== Liver proteome of ACE2 knockout versus wild-type mice ==

Liver tissue from adult mice lacking angiotensin-converting enzyme 2 (ACE2) was compared with liver from wild-type mice. ACE2 converts angiotensin II into angiotensin-(1-7), so its loss shifts the renin–angiotensin system toward angiotensin II signalling. In this model the knockout livers showed lipid accumulation, hepatocyte degeneration and inflammatory infiltration.

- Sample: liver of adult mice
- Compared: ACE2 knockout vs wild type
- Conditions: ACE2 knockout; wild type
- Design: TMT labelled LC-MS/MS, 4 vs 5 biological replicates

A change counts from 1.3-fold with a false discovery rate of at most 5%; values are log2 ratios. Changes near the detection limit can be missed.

Of 2426 proteins compared, 20 were higher and 15 lower in “ACE2 knockout” than in “wild type”.

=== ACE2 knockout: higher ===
- Irgm2 [A0A140LIF8]	+1.1, 4/4 agree
- Iigp1 [Q9QZ85]	+0.9, 4/4 agree
- Ftl1 [Q9CPX4]	+0.7, 4/4 agree
- Csad [Q9DBE0]	+0.7, 4/4 agree
- Tgtp1 [Q62293]	+0.7, 4/4 agree
- Igtp [Q9DCE9]	+0.7, 4/4 agree
- Ifit3 [Q64345]	+0.6, 4/4 agree
- Apol9b [Q8C7I4]	+0.6, 4/4 agree
- Ifit1 [Q64282]	+0.6, 4/4 agree
- Rnf213 [A0A171EBL2]	+0.5, 4/4 agree
- Stat1 [Q9D323]	+0.5, 4/4 agree
- Ctsd [Q3TXL5]	+0.5, 4/4 agree
- Gstp1 [A0A494B908]	+0.5, 4/4 agree
- Vnn1 [Q9Z0K8]	+0.5, 4/4 agree
- Lgals3bp [Q07797]	+0.4, 4/4 agree
- Lbp [Q61805]	+0.4, 4/4 agree
- Ctsf [Q9R013]	+0.4, 4/4 agree
- Keg1 [Q9DCY0]	+0.4, 4/4 agree
- Dcakd [Q8BHC4]	+0.4, 4/4 agree
- Fabp1 [P12710]	+0.4, 4/4 agree

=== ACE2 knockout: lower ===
- Ighv1-31 [A0A075B5V1]	-1.4, 4/4 agree
- Nnmt [O55239]	-1.1, 4/4 agree
- Igh [Q58E61]	-0.7, 4/4 agree
- Cdo1 [A0A3Q4L347]	-0.7, 4/4 agree
- Oat [Q3UKT3]	-0.6, 4/4 agree
- Dhtkd1 [A2ATU0]	-0.5, 4/4 agree
- Fdps [Q3TMB3]	-0.5, 4/4 agree
- Sds [Q8VBT2]	-0.5, 4/4 agree
- Got1 [P05201]	-0.5, 4/4 agree
- Sult1a1 [E9QNL5]	-0.5, 4/4 agree
- Aldh1b1 [Q9CZS1]	-0.5, 4/4 agree
- Rbp1 [Q00915]	-0.5, 4/4 agree
- Ttc36 [Q8VBW8]	-0.5, 4/4 agree
- Rdh16f2 [Q8K3M1]	-0.4, 4/4 agree
- Dhcr7 [Q4FJX5]	-0.4, 4/4 agree

Interferon-inducible proteins dominate the increases, including the GTPases Irgm2, Iigp1, Tgtp1 and Igtp together with Ifit1, Ifit3 and Stat1, which fits the inflammatory infiltration seen in these livers. In sulfur amino acid handling, cysteine dioxygenase (Cdo1) falls while cysteine sulfinic acid decarboxylase (Csad) rises, two enzymes of the same taurine synthesis route. The lower immunoglobulin chains may reflect differences in blood or plasma cell content of the tissue rather than hepatocyte changes.